Rattus norvegicus Igfbp7 – Insulin-like growth factor binding protein 7 [F1M9B2]

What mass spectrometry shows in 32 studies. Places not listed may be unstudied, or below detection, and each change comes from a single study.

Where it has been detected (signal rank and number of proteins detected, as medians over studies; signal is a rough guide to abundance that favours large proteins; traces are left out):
* urine: #34 of 1900 (1 study)
* cerebrospinal fluid: #120 of 730 (2 studies, 120 to 130)
* bone marrow mesenchymal stromal cells: #900 of 7300 (1 study)
* glomerulus: #910 of 6200 (1 study)
* lung: #1300 of 7600 (2 studies, 910 to 1800)
* kidney: #1300 of 6200 (4 studies, 810 to 2400)
* cardiac fibroblasts: #1100 of 2800 (1 study)
* bronchoalveolar lavage fluid: #730 of 1100 (1 study)
* atrial cardiomyocytes: #1700 of 4400 (1 study)
* thymus: #1700 of 3800 (1 study)
* ovary: #1500 of 2400 (1 study)
* heart: #2500 of 6500 (2 studies, 1600 to 3300)
* neurointermediate lobe of pituitary: #2600 of 7400 (2 studies, 2500 to 2800)
* cardiomyocyte-neuron co-culture: #1700 of 2500 (1 study)
* left atrium: #2500 of 5600 (1 study)
* right atrium: #2600 of 5700 (1 study)
* cardiomyocytes: #2200 of 4000 (3 studies, 1900 to 2900)
* kidney tubules: #2700 of 5900 (1 study)
* left ventricle: #2700 of 5400 (1 study)
* right ventricle: #2800 of 5300 (1 study)
* frontal cortex: #2800 of 4800 (1 study)
* testis: #3100 of 5600 (1 study)
* INS-1E cells: #4200 of 10000 (1 study)
* submandibular gland: #3200 of 4700 (1 study)
* hippocampus: #4300 of 8500 (2 studies, 3400 to 5100)
* primitive heart tube: #4200 of 7100 (1 study)
* heart primordium: #4300 of 7200 (1 study)
* spinal cord: #4900 of 7100 (1 study)

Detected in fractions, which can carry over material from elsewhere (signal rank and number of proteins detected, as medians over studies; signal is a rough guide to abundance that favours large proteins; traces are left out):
* neonatal ventricular myocytes, culture medium: #23 of 620 (1 study)
* L6 myoblasts, membranes: #1800 of 6200 (1 study)

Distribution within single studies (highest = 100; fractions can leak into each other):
* lung 100, kidney 65, testis 19
* microvascular fragment spheroids 100, angiotumoroids 19, tumor cell spheroids 14
* fractions of INS-1E cells: membranes 100, nucleus 79, whole 59, cytoplasm 8

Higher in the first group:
* 3 days of differentiation vs undifferentiated myoblasts [membrane-enriched fraction of rat L6 myoblast cell line differentiated into myotubes]: 1.4-fold (n=3)

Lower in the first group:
* angiotumoroid (tumor cells plus microvascular fragments) vs microvascular fragment spheroid [angiotumoroids of primary rat breast tumor cells co-cultured with adipose-derived microvascular fragments in low-attachment culture vs spheroids of rat adipose-derived microvascular fragments grown in low-attachment culture]: 5.2-fold (n=4)

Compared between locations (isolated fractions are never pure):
* cardiac fibroblasts vs cardiomyocytes [Rattus norvegicus]: 2.6-fold higher (n=3)
* defect callus with scaffold vs contralateral bone, diabetic rats, 21 days [femoral bone tissue of rats]: 2.7-fold higher (n=4)
* cytoplasm vs total lysate [Rattus norvegicus INS-1E cells]: 8.8-fold lower (n=3)
* kidney vs liver [Rattus norvegicus]: quantified only in kidney (n=3)
* tubules vs glomeruli, after ex vivo perifusion [Rattus norvegicus]: 6.1-fold lower (n=3)
* testis vs kidney [Rattus norvegicus]: 3.3-fold lower (n=4)